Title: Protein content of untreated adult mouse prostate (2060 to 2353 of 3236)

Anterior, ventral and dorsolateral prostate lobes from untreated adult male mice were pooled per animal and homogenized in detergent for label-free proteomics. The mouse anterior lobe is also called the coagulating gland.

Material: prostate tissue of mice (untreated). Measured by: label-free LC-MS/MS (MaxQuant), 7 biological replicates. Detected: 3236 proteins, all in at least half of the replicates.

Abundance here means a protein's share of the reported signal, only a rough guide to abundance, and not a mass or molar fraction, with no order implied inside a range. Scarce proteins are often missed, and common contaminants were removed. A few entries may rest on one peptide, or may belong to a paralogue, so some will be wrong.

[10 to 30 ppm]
gene	accession	description
Aarsd1	Q3THG9	Alanyl-tRNA editing protein Aarsd1
Abcd3	P55096	ATP-binding cassette sub-family D member 3
Abcf2	Q99LE6	ATP-binding cassette sub-family F member 2
Acad9	Q8JZN5	Complex I assembly factor ACAD9, mitochondrial
Acot9	Q9R0X4	Acyl-coenzyme A thioesterase 9, mitochondrial
Actn2	Q9JI91	Alpha-actinin-2
Akap12	Q9WTQ5	A-kinase anchor protein 12
Aldh1l1	Q8R0Y6	Cytosolic 10-formyltetrahydrofolate dehydrogenase
Aldoc	P05063	Fructose-bisphosphate aldolase C
Alpl	P09242	Alkaline phosphatase, tissue-nonspecific isozyme
Ankfy1	Q810B6	Rabankyrin-5
Arl6ip1	Q9JKW0	ADP-ribosylation factor-like protein 6-interacting protein 1
Atg3	Q9CPX6	Ubiquitin-like-conjugating enzyme ATG3
Atp2b1	G5E829	Plasma membrane calcium-transporting ATPase 1
B4galnt1	Q09200	Beta-1,4 N-acetylgalactosaminyltransferase 1
Bag2	Q91YN9	BAG family molecular chaperone regulator 2
Brox	Q8K2Q7	BRO1 domain-containing protein BROX
Btd	Q8CIF4	Biotinidase
Cab39l	Q9DB16	Calcium-binding protein 39-like
Camk1	Q91YS8	Calcium/calmodulin-dependent protein kinase type 1
Cav2	Q9WVC3	Caveolin-2
Cdkn1b	P46414	Cyclin-dependent kinase inhibitor 1B
Celf1	P28659	CUGBP Elav-like family member 1
Cers2	Q924Z4	Ceramide synthase 2
Chdh	Q8BJ64	Choline dehydrogenase, mitochondrial
Cherp	Q8CGZ0	Calcium homeostasis endoplasmic reticulum protein
Cldn8	Q9Z260	Claudin-8
Commd2	Q8BXC6	COMM domain-containing protein 2
Cox20	Q9D7J4	Cytochrome c oxidase assembly protein COX20, mitochondrial
Cpe	Q00493	Carboxypeptidase E
Cpox	P36552	Oxygen-dependent coproporphyrinogen-III oxidase, mitochondrial
Cryz	P47199	Quinone oxidoreductase
Csde1	Q91W50	Cold shock domain-containing protein E1
Ctbp2	P56546	C-terminal-binding protein 2
Ctps2	P70303	CTP synthase 2
Ctsl	P06797	Procathepsin L
Cyfip1	Q7TMB8	Cytoplasmic FMR1-interacting protein 1
Cyp2f2	P33267	Cytochrome P450 2F2
Dag1	Q62165	Dystroglycan 1
Dcps	Q9DAR7	m7GpppX diphosphatase
Ddx46	Q569Z5	Probable ATP-dependent RNA helicase DDX46
Denr	Q9CQJ6	Density-regulated protein
Dnajc11	Q5U458	DnaJ homolog subfamily C member 11
Drg2	Q9QXB9	Developmentally-regulated GTP-binding protein 2
Dsp	E9Q557	Desmoplakin
Dtd1	Q9DD18	D-aminoacyl-tRNA deacylase 1
Ehhadh	Q9DBM2	Peroxisomal bifunctional enzyme
Eif2b1	Q99LC8	Translation initiation factor eIF2B subunit alpha
Eif2b5	Q8CHW4	Translation initiation factor eIF2B subunit epsilon
Elapor1	A2AFS3	Endosome/lysosome-associated apoptosis and autophagy regulator 1
Emc4	Q9CZX9	ER membrane protein complex subunit 4
Entpd1	P55772	Ectonucleoside triphosphate diphosphohydrolase 1
Eny2	Q9JIX0	Transcription and mRNA export factor ENY2
Erlin1	Q91X78	Erlin-1
Ermp1	Q3UVK0	Endoplasmic reticulum metallopeptidase 1
Ethe1	Q9DCM0	Persulfide dioxygenase ETHE1, mitochondrial
Fahd2a	Q3TC72	Oxaloacetate tautomerase Fahd2a, mitochondrial
Fam98a	Q3TJZ6	Protein FAM98A
Fdx1	P46656	Adrenodoxin, mitochondrial
Fkbp8	O35465	Peptidyl-prolyl cis-trans isomerase FKBP8
Fxr1	Q61584	RNA-binding protein FXR1
Galns	Q571E4	N-acetylgalactosamine-6-sulfatase
Gar1	Q9CY66	H/ACA ribonucleoprotein complex subunit 1
Gart	Q64737	Trifunctional purine biosynthetic protein adenosine-3
Gcsh	Q91WK5	Glycine cleavage system H protein, mitochondrial
Gdpd1	Q9CRY7	Lysophospholipase D GDPD1
Gltp	Q9JL62	Glycolipid transfer protein
Gna11	P21278	Guanine nucleotide-binding protein subunit alpha-11
Gna13	P27601	Guanine nucleotide-binding protein subunit alpha-13
Gnpda1	O88958	Glucosamine-6-phosphate deaminase 1
Gosr1	O88630	Golgi SNAP receptor complex member 1
Gtf2i	Q9ESZ8	General transcription factor II-I
H2bu2	Q9D2U9	H2B.U histone 2
Hgs	Q99LI8	Hepatocyte growth factor-regulated tyrosine kinase substrate
Hmgn5	Q9JL35	High mobility group nucleosome-binding domain-containing protein 5
Hook1	Q8BIL5	Protein Hook homolog 1
Iars2	Q8BIJ6	Isoleucine--tRNA ligase, mitochondrial
Ighg2b	P01867	Immunoglobulin heavy constant gamma 2B
Igkv6-17	P01633	Immunoglobulin kappa chain variable 6-17
Ints7	Q7TQK1	Integrator complex subunit 7
Isca2	Q9DCB8	Iron-sulfur cluster assembly 2 homolog, mitochondrial
Itga7	Q61738	Integrin alpha-7
Kctd12	Q6WVG3	BTB/POZ domain-containing protein KCTD12
Ktn1	Q61595	Kinectin
Lama5	Q61001	Laminin subunit alpha-5
Lamb1	P02469	Laminin subunit beta-1
Ldb3	Q9JKS4	LIM domain-binding protein 3
Limch1	Q3UH68	LIM and calponin homology domains-containing protein 1
Lrpprc	Q6PB66	Leucine-rich PPR motif-containing protein, mitochondrial
Ly6c1	P0CW02	Lymphocyte antigen 6C1
Lyplal1	Q3UFF7	Lysophospholipase-like protein 1
Mavs	Q8VCF0	Mitochondrial antiviral-signaling protein
Me2	Q99KE1	NAD-dependent malic enzyme, mitochondrial
Mff	Q6PCP5	Mitochondrial fission factor
Mpc2	Q9D023	Mitochondrial pyruvate carrier 2
Mtco1	P00397	Cytochrome c oxidase subunit 1
Mtnd1	P03888	NADH-ubiquinone oxidoreductase chain 1
Mtx1	P47802	Metaxin-1
Myh8	P13542	Myosin-8
Naa50	Q6PGB6	N-alpha-acetyltransferase 50
Ndrg1	Q62433	Protein NDRG1
Necap1	Q9CR95	Adaptin ear-binding coat-associated protein 1
Nolc1	E9Q5C9	Nucleolar and coiled-body phosphoprotein 1
Nrdc	Q8BHG1	Nardilysin
Pabpn1	Q8CCS6	Polyadenylate-binding protein 2
Pakap	O54931	PALM2-AKAP2 fusion protein
Pam16	Q9CQV1	Mitochondrial import inner membrane translocase subunit TIM16
Pcsk1n	Q9QXV0	ProSAAS
Pdzd11	Q9CZG9	PDZ domain-containing protein 11
Pfkfb2	P70265	6-phosphofructo-2-kinase/fructose-2,6-bisphosphatase 2
Phf5a	P83870	PHD finger-like domain-containing protein 5A
Pik3ap1	Q9EQ32	Phosphoinositide 3-kinase adapter protein 1
Pin1	Q9QUR7	Peptidyl-prolyl cis-trans isomerase NIMA-interacting 1
Plin4	O88492	Perilipin-4
Pllp	Q9DCU2	Plasmolipin
Ppil3	Q9D6L8	Peptidyl-prolyl cis-trans isomerase-like 3
Ppp6c	Q9CQR6	Serine/threonine-protein phosphatase 6 catalytic subunit
Praf2	Q9JIG8	PRA1 family protein 2
Prkca	P20444	Protein kinase C alpha type
Prkcd	P28867	Protein kinase C delta type
Prss8	Q9ESD1	Prostasin
Ptgs2	Q05769	Prostaglandin G/H synthase 2
Q6PIU9	Q6PIU9	Uncharacterized protein FLJ45252 homolog
Q9D7E4	Q9D7E4	UPF0449 protein C19orf25 homolog
Qpctl	Q8BH73	Glutaminyl-peptide cyclotransferase-like protein
Rab3gap2	Q8BMG7	Rab3 GTPase-activating protein non-catalytic subunit
Ranbp3	Q9CT10	Ran-binding protein 3
Rbm25	B2RY56	RNA-binding protein 25
Rcc1	Q8VE37	Regulator of chromosome condensation
Rock2	P70336	Rho-associated protein kinase 2
Rpe	Q8VEE0	Ribulose-phosphate 3-epimerase
Sart1	Q9Z315	U4/U6.U5 tri-snRNP-associated protein 1
Sccpdh	Q8R127	Saccharopine dehydrogenase-like oxidoreductase
Scpep1	Q920A5	Retinoid-inducible serine carboxypeptidase
Sdr39u1	Q5M8N4	Epimerase family protein SDR39U1
Sec16a	E9QAT4	Protein transport protein Sec16A
Selenot	P62342	Thioredoxin reductase-like selenoprotein T
Septin11	Q8C1B7	Septin-11
Septin8	Q8CHH9	Septin-8
Sf3a2	Q62203	Splicing factor 3A subunit 2
Sgcd	P82347	Delta-sarcoglycan
Sgpp1	Q9JI99	Sphingosine-1-phosphate phosphatase 1
Shtn1	Q8K2Q9	Shootin-1
Slc25a29	Q8BL03	Mitochondrial basic amino acids transporter
Slc25a35	Q5SWT3	Solute carrier family 25 member 35
Slc44a4	Q91VA1	Choline transporter-like protein 4
Slirp	Q9D8T7	SRA stem-loop-interacting RNA-binding protein, mitochondrial
Smarca5	Q91ZW3	SWI/SNF-related matrix-associated actin-dependent regulator of chromatin subfamily A member 5
Smu1	Q3UKJ7	WD40 repeat-containing protein SMU1
Sncg	Q9Z0F7	Gamma-synuclein
Snrpb2	Q9CQI7	U2 small nuclear ribonucleoprotein B''
Snx5	Q9D8U8	Sorting nexin-5
Srrm2	Q8BTI8	Serine/arginine repetitive matrix protein 2
Stx18	Q8VDS8	Syntaxin-18
Supt16h	Q920B9	FACT complex subunit SPT16
Syap1	Q9D5V6	Synapse-associated protein 1
Tapbp	Q9R233	Tapasin
Thnsl2	Q80W22	Threonine synthase-like 2
Tjp1	P39447	Tight junction protein 1
Tln2	Q71LX4	Talin-2
Tns3	Q5SSZ5	Tensin-3
Top1	Q04750	DNA topoisomerase 1
Tpp2	Q64514	Tripeptidyl-peptidase 2
Trappc1	Q5NCF2	Trafficking protein particle complex subunit 1
Trappc5	Q9CQA1	Trafficking protein particle complex subunit 5
Trim14	Q8BVW3	Tripartite motif-containing protein 14
Tsnax	Q9QZE7	Translin-associated protein X
Ubap2l	Q80X50	Ubiquitin-associated protein 2-like
Vill	Q91YD6	Villin-like protein
Vps28	Q9D1C8	Vacuolar protein sorting-associated protein 28 homolog

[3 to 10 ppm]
symbol	protein_id	description
Abi1	Q8CBW3	Abl interactor 1
Acbd5	Q5XG73	Acyl-CoA-binding domain-containing protein 5
Ahcyl1	Q80SW1	S-adenosylhomocysteine hydrolase-like protein 1
Aldh16a1	Q571I9	Aldehyde dehydrogenase family 16 member A1
Aldh1l2	Q8K009	Mitochondrial 10-formyltetrahydrofolate dehydrogenase
Aldh5a1	Q8BWF0	Succinate-semialdehyde dehydrogenase, mitochondrial
Ambp	Q07456	Protein AMBP
Apoh	Q01339	Beta-2-glycoprotein 1
Araf	P04627	Serine/threonine-protein kinase A-Raf
Arhgdib	Q61599	Rho GDP-dissociation inhibitor 2
Armc1	Q9D7A8	Armadillo repeat-containing protein 1
B3galt6	Q91Z92	Beta-1,3-galactosyltransferase 6
B4galt4	Q9JJ04	Beta-1,4-galactosyltransferase 4
Bles03	Q8VD62	UPF0696 protein C11orf68 homolog
Bud31	Q6PGH1	Protein BUD31 homolog
Cat	P24270	Catalase
Cgn	P59242	Cingulin
Chmp6	P0C0A3	Charged multivesicular body protein 6
Ckmt1	P30275	Creatine kinase U-type, mitochondrial
Cp	Q61147	Ceruloplasmin
Cpd	O89001	Carboxypeptidase D
Cpm	Q80V42	Carboxypeptidase M
Ctbs	Q8R242	Di-N-acetylchitobiase
Cul1	Q9WTX6	Cullin-1
Cyp2b10	P12791	Cytochrome P450 2B10
Dnaja3	Q99M87	DnaJ homolog subfamily A member 3, mitochondrial
Dnase2	P56542	Deoxyribonuclease-2-alpha
Dym	Q8CHY3	Dymeclin
Echdc2	Q3TLP5	Enoyl-CoA hydratase domain-containing protein 2, mitochondrial
Eci2	Q9WUR2	Enoyl-CoA delta isomerase 2
Eif2b2	Q99LD9	Translation initiation factor eIF2B subunit beta
Eps8l2	Q99K30	Epidermal growth factor receptor kinase substrate 8-like protein 2
Faah	O08914	Fatty-acid amide hydrolase 1
Faf1	P54731	FAS-associated factor 1
Fam210b	Q9D8B6	Protein FAM210B, mitochondrial
Fndc3a	Q8BX90	Fibronectin type-III domain-containing protein 3A
Gak	Q99KY4	Cyclin-G-associated kinase
Gca	Q8VC88	Grancalcin
Gcat	O88986	2-amino-3-ketobutyrate coenzyme A ligase, mitochondrial
Get4	Q9D1H7	Golgi to ER traffic protein 4 homolog
Gfer	P56213	FAD-linked sulfhydryl oxidase ALR
Glyr1	Q922P9	Cytokine-like nuclear factor N-PAC
Gnpda2	Q9CRC9	Glucosamine-6-phosphate deaminase 2
Gpr108	Q91WD0	Protein GPR108
Hacd3	Q8K2C9	Very-long-chain (3R)-3-hydroxyacyl-CoA dehydratase 3
Hmbs	P22907	Porphobilinogen deaminase
Hnrnpdl	Q9Z130	Heterogeneous nuclear ribonucleoprotein D-like
Hnrnpll	Q921F4	Heterogeneous nuclear ribonucleoprotein L-like
Hspa13	Q8BM72	Heat shock 70 kDa protein 13
Ifitm2	Q99J93	Interferon-induced transmembrane protein 2
Ilvbl	Q8BU33	2-hydroxyacyl-CoA lyase 2
Iscu	Q9D7P6	Iron-sulfur cluster assembly enzyme ISCU
Itga6	Q61739	Integrin alpha-6
Kank2	Q8BX02	KN motif and ankyrin repeat domain-containing protein 2
Kif11	Q6P9P6	Kinesin-like protein KIF11
Lsm2	O35900	U6 snRNA-associated Sm-like protein LSm2
Manba	Q8K2I4	Beta-mannosidase
Map1b	P14873	Microtubule-associated protein 1B
Map2k4	P47809	Dual specificity mitogen-activated protein kinase kinase 4
Mt3	P28184	Metallothionein-3
Mup17	B5X0G2	Major urinary protein 17
Myh7	Q91Z83	Myosin-7
Naa15	Q80UM3	N-alpha-acetyltransferase 15, NatA auxiliary subunit
Nae1	Q8VBW6	NEDD8-activating enzyme E1 regulatory subunit
Ndufa11	Q9D8B4	NADH dehydrogenase [ubiquinone] 1 alpha subcomplex subunit 11
Nherf2	Q9JHL1	Na(+)/H(+) exchange regulatory cofactor NHE-RF2
Niban1	Q3UW53	Protein Niban 1
Nol3	Q9D1X0	Nucleolar protein 3
Os9	Q8K2C7	Protein OS-9
Paip1	Q8VE62	Polyadenylate-binding protein-interacting protein 1
Papss1	Q60967	Bifunctional 3'-phosphoadenosine 5'-phosphosulfate synthase 1
Pds5a	Q6A026	Sister chromatid cohesion protein PDS5 homolog A
Pfkp	Q9WUA3	ATP-dependent 6-phosphofructokinase, platelet type
Plaa	P27612	Phospholipase A-2-activating protein
Ppcs	Q8VDG5	Phosphopantothenate--cysteine ligase
Ppid	Q9CR16	Peptidyl-prolyl cis-trans isomerase D
Ppih	Q9D868	Peptidyl-prolyl cis-trans isomerase H
Ppme1	Q8BVQ5	Protein phosphatase methylesterase 1
Ppp1cc	P63087	Serine/threonine-protein phosphatase PP1-gamma catalytic subunit
Prkar2b	P31324	cAMP-dependent protein kinase type II-beta regulatory subunit
Prpf8	Q99PV0	Pre-mRNA-processing-splicing factor 8
Psen2	Q61144	Presenilin-2
Pspc1	Q8R326	Paraspeckle component 1
Ptpmt1	Q66GT5	Phosphatidylglycerophosphatase and protein-tyrosine phosphatase 1
Ptpn1	P35821	Tyrosine-protein phosphatase non-receptor type 1
Ptpn6	P29351	Tyrosine-protein phosphatase non-receptor type 6
Q922C1	Q922C1	Uncharacterized protein C19orf44 homolog
Rab11fip1	Q9D620	Rab11 family-interacting protein 1
Rcc2	Q8BK67	Protein RCC2
Rnmt	Q9D0L8	mRNA cap guanine-N(7) methyltransferase
Scamp4	Q9JKV5	Secretory carrier-associated membrane protein 4
Scly	Q9JLI6	Selenocysteine lyase
Slc25a24	Q8BMD8	Mitochondrial adenyl nucleotide antiporter SLC25A24
Slc39a11	Q8BWY7	Zinc transporter ZIP11
Slc7a1	Q09143	High affinity cationic amino acid transporter 1
Smarce1	O54941	SWI/SNF-related matrix-associated actin-dependent regulator of chromatin subfamily E member 1
Smpd2	O70572	Sphingomyelin phosphodiesterase 2
Snap29	Q9ERB0	Synaptosomal-associated protein 29
Snw1	Q9CSN1	SNW domain-containing protein 1
Sort1	Q6PHU5	Sortilin
Srl	Q7TQ48	Sarcalumenin
Stk39	Q9Z1W9	STE20/SPS1-related proline-alanine-rich protein kinase
Stxbp6	Q8R3T5	Syntaxin-binding protein 6
Sult1e1	P49891	Sulfotransferase 1E1
Tgfbi	P82198	Transforming growth factor-beta-induced protein ig-h3
Thumpd1	Q99J36	THUMP domain-containing protein 1
Tjp2	Q9Z0U1	Tight junction protein 2
Tmem30a	Q8VEK0	Cell cycle control protein 50A
Tpk1	Q9R0M5	Thiamine pyrophosphokinase 1
Tsc22d1	P62500	TSC22 domain family protein 1
Ttc39a	A2ACP1	Tetratricopeptide repeat protein 39A
Tuba1c	P68373	Tubulin alpha-1C chain
U2surp	Q6NV83	U2 snRNP-associated SURP motif-containing protein
Ubxn4	Q8VCH8	UBX domain-containing protein 4
Uchl5	Q9WUP7	Ubiquitin carboxyl-terminal hydrolase isozyme L5
Usp16	Q99LG0	Ubiquitin carboxyl-terminal hydrolase 16
Usp9x	P70398	Ubiquitin carboxyl-terminal hydrolase 9X
Vps26a	P40336	Vacuolar protein sorting-associated protein 26A
Vps26b	Q8C0E2	Vacuolar protein sorting-associated protein 26B
Vps36	Q91XD6	Vacuolar protein-sorting-associated protein 36
Vps52	Q8C754	Vacuolar protein sorting-associated protein 52 homolog
Vwa5b2	Q3UR50	von Willebrand factor A domain-containing protein 5B2
Wasf2	Q8BH43	Actin-binding protein WASF2
Zc3h15	Q3TIV5	Zinc finger CCCH domain-containing protein 15